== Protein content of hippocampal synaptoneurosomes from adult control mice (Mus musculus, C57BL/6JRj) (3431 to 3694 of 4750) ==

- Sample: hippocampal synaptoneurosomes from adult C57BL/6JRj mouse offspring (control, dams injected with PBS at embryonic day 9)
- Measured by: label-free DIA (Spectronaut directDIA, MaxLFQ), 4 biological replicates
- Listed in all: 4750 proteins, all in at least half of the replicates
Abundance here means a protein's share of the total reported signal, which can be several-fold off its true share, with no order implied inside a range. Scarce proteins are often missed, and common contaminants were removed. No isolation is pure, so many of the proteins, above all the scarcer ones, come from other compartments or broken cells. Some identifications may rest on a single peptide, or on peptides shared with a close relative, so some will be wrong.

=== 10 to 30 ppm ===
- Abcb9
- Abl2
- Acot8
- Aftph
- Agfg2
- Agtpbp1
- Ahsg
- Akap10
- Alg5
- Alpl
- Ap1s2
- Apex1
- Arf4
- Arf6
- Arl2
- Arl6ip1
- Arln
- Asap2
- Asic2
- Atxn2
- Aup1
- Becn1
- Bles03
- Bltp2
- Bok
- Borcs7
- Bsdc1
- Cacnb2
- Calb2
- Ccdc92
- Ccdc93
- Cdh8
- Cdh9
- Cdk5rap3
- Ces1
- Chchd4
- Chrm4
- Ckm
- Cmtm5
- Cnep1r1
- Cnot10
- Cnot3
- Col4a2
- Coq5
- Cox17
- Cpeb4
- Cr1l
- Crtc1
- Crygb/Crygc
- Cryzl2
- Csmd1
- Cstb
- Cybc1
- Cyp2d11
- Cyp7b1
- D17h6s53e
- Ddrgk1
- Decr2
- Degs1
- Denr
- Dgkq
- Dkk3
- Dmac2l
- Dnajb12
- Dner
- Dusp15
- Ecpas
- Eif1ax
- Elavl4
- Enpp1
- Entpd6
- Eps8
- Erbb4
- Exd2
- Fam163b
- Fbxo7
- Fdps
- Fgf1
- Fhit
- Fv1
- Gabarap
- Gatb
- Gba1
- Gga1
- Glipr2
- Glrx3
- Gmds
- Gns
- Golt1b
- Gpam
- Grik3
- Gsdme
- Gyg1
- Hccs
- Hcn3
- Hdhd2
- Hdhd5
- Hnrnpll
- Hspa13
- Inpp5j
- Isca1
- Jakmip1
- Jcad
- Katnal1
- Kcna3
- Kctd8
- Kif3b
- Kpna3
- Larp4b
- Lhfpl2
- Lpgat1
- Lrrn1
- Lsm14a
- Macrod2
- Map1lc3b
- Mcat
- Mcrip1
- Mdga1
- Mfge8
- Micos13
- Mmaa
- Mmgt1
- Mmp17
- Mrpl16
- Mrpl3
- Mrpl30
- Mrpl32
- Mrpl45
- Mrpl55
- Mtap
- Mtmr1
- Nectin3
- Nedd4
- Nemf
- Nlgn1
- Nos1ap
- Nrip3
- Nsdhl
- Ntng1
- Osbpl1a
- Osbpl6
- Oxsm
- Pag1
- Paqr9
- Pard6b/Pard6g/Pard6a
- Pcnp
- Pde4d
- Pdpk1
- Pds5b
- Peak1
- Pet100
- Pex19
- Pex5
- Pgm3
- Phkg1
- Pigt
- Pigu
- Pitpnb
- Plpp4
- Pmm1
- Pnpo
- Ppm1g
- Ppp1r12b
- Ppp2ca
- Ppp6c
- Prps1
- Prpsap1
- Psme2
- Psmf1
- Uncharacterized protein C15orf61 homolog (Q0VG49)
- Uncharacterized protein C3orf18 homolog (Q8BGK9)
- Uncharacterized protein C2orf72 homolog (Q9CYS6)
- Qki
- Rab15
- Rae1
- Rbm3
- Reep5
- Rgs8
- Rlbp1
- Rnf170
- Rnmt
- Rpl22l1
- Rps6ka5
- Rufy1
- Sacs
- Saraf
- Scn4a
- Sco2
- Scoc
- Scrn3
- Sdcbp
- Sdhc
- Sec11c
- Seh1l
- Selenom
- Serpinb6
- Sfxn4
- Sh3pxd2a
- Shfl
- Shroom2
- Sidt1
- Sipa1l2
- Sirt3
- Slc16a1
- Slc25a21
- Slc35f1
- Slc38a1
- Slc38a9
- Slc7a2
- Slit1
- Snrk
- Snrpb
- Snrpd3
- Sord
- Sparc
- Sphk2
- Spred1
- Spry2
- Spryd7
- Srgap1
- Srp14
- Stk24
- Sub1
- Sult4a1
- Susd2
- Synpo2
- Tacc2
- Taco1
- Tbc1d10a
- Tbcc
- Tcea1
- Tcf25
- Tex2
- Tmem175
- Tmem229a
- Tmem259
- Tmem87a
- Tmem94
- Tpd52
- Tsn
- Tspan13
- Tspan14
- Tspyl4
- Ttll12
- Tubb6
- Txndc17
- Uba6
- Ube2g2
- Ube2q1
- Ube2r2
- Ubp1/Tfcp2
- Uimc1
- Uqcc2
- Usp15
- Usp24
- Usp46
- Usp47
- Vps35l
- Vwa5a
- Wdr26
- Yipf4
- Znhit3
- Znrd2
- Zyx